# Saccharomyces cerevisiae ABF1 ARS-binding factor 1 [P14164]

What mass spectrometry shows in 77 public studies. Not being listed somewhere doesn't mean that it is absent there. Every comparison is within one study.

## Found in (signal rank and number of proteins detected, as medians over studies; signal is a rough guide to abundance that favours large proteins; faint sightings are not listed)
  meiotic cells [no. 1000 of 2600 (1 study)]
  cultured cells [no. 1200 of 3200 (67 studies, middle half 1100 to 1500)]
  colonies [no. 1100 of 2500 (1 study)]

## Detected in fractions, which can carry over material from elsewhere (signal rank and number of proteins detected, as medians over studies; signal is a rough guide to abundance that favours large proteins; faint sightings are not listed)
  cultured cells, chromatin [no. 570 of 4300 (2 studies, 310 to 820)]
  cultured cells, nucleus [no. 550 of 3400 (2 studies, 310 to 790)]
  cultured cells, 24,000 g pellet [no. 840 of 3400 (1 study)]
  cultured cells, soluble fraction [no. 780 of 2700 (1 study)]
  cultured cells, 1,000 g pellet [no. 960 of 3900 (1 study)]
  cultured cells, 12,000 g pellet [no. 1000 of 3600 (1 study)]
  cultured cells, 3,000 g pellet [no. 1100 of 3900 (1 study)]
  cultured cells, 6,000 g pellet [no. 1100 of 4000 (1 study)]
  cultured cells, mitochondria [no. 1200 of 4100 (1 study)]

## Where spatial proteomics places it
  nucleus [yeast cells]

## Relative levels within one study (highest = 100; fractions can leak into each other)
  fractions of cultured cells: whole 100, crude membranes 38, carbonate-washed membranes 37, ER membranes, Rtn1 immunoisolation 37
  fractions of cultured cells: 1,000 g pellet 100, 3,000 g pellet 88, 24,000 g pellet 76, 6,000 g pellet 74, down to cytosol 8

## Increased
  tryptophan-lacking vs tryptophan-containing medium, both in hydroxyurea — ymr1∆ inp53∆ mutant Saccharomyces cerevisiae cells — 4.1× (n=3)
  10 h vs 0 h in sporulation medium — diploid SK1 budding yeast cells — 1.6× (n=3)

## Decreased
  37 °C for 30 min then recovery at 25 °C vs 25 °C — soluble fraction of Saccharomyces cerevisiae cultures — 2.3× (n=3)
  Zeocin vs untreated, in wild-type cells — chromatin fraction of alpha-factor G1-arrested Saccharomyces cerevisiae cells — 2.3× (n=3)
  ethanol vs glucose as carbon source, wild type — Saccharomyces cerevisiae cells — 2.1× (n=4)

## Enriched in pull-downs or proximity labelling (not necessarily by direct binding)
  Hsp78-GFP pull-down vs control pull-down — anti-GFP pull-downs from Saccharomyces cerevisiae cells grown in galactose medium — quantified only in WT Hsp78-GFP (n=4)

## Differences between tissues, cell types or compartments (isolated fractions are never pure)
  Elo3-isolated ER membranes vs whole cell lysate — Saccharomyces cerevisiae cells expressing Elo3 bait grown in SCD complete medium — 1.8× lower (n=3)
  Rtn1-isolated ER membranes vs whole cell lysate — Saccharomyces cerevisiae cells expressing Rtn1 bait grown in SCD complete medium — 1.7× lower (n=3)

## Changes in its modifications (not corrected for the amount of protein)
  S198 phosphorylation (P14164): starvation vs exponential growth — Saccharomyces cerevisiae BY4741 cells — 2.9× higher (n=2)
  S207 phosphorylation (P14164): 8 days of starvation vs exponential growth, both untreated — Saccharomyces cerevisiae cells grown in SD medium — quantified only in day 8 untreated (n=3)
  S215 phosphorylation (P14164): starvation vs exponential growth — Saccharomyces cerevisiae BY4741 cells — quantified only in Exponential (n=2)
  S312 phosphorylation (P14164): starvation vs exponential growth — Saccharomyces cerevisiae BY4741 cells — 2.1× higher (n=2)
  S459 phosphorylation (P14164): rim15 deletion vs wild type, both treated with rapamycin for 1 h — Saccharomyces cerevisiae cells grown in synthetic dextrose complete medium — 2.6× lower (n=3)
  S467 phosphorylation (P14164): nocodazole mitotic arrest (90 min) vs early S-phase (30 min) after release from G1 — W303 Saccharomyces cerevisiae cells synchronized in G1 with alpha factor and released — 1.3× lower (n=3)
  S467 phosphorylation (P14164): starvation vs exponential growth — Saccharomyces cerevisiae BY4741 cells — 3.1× higher (n=2)
  S531 phosphorylation (P14164): nitrogen starvation vs exponential growth, wild type — Saccharomyces cerevisiae wild-type cells grown in synthetic dextrose complete medium — 1.6× lower (n=6)
  S587 phosphorylation (P14164): 8 days of starvation vs exponential growth, both untreated — Saccharomyces cerevisiae cells grown in SD medium — quantified only in day 8 untreated (n=3)
  S656 phosphorylation (P14164): nitrogen starvation vs exponential growth, wild type — Saccharomyces cerevisiae wild-type cells grown in synthetic dextrose complete medium — 1.9× lower (n=6)
  S720 phosphorylation (P14164): 8 days of starvation vs exponential growth, both untreated — Saccharomyces cerevisiae cells grown in SD medium — 4.5× lower (n=3)
  S720 phosphorylation (P14164): starvation vs exponential growth — Saccharomyces cerevisiae BY4741 cells — 2.7× lower (n=2)
  T189 phosphorylation (P14164): 8 days of starvation vs exponential growth, both untreated — Saccharomyces cerevisiae cells grown in SD medium — 3.3× lower (n=3)